## PC 14:0_19:1

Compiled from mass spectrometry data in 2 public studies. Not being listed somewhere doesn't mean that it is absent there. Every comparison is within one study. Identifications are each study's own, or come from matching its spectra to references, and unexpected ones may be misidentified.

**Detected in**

  liver (Mus musculus) — 1 study
  blood plasma (Mus musculus) — 1 study

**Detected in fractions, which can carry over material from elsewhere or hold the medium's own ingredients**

  skeletal muscle, mitochondria (Mus musculus) — 1 study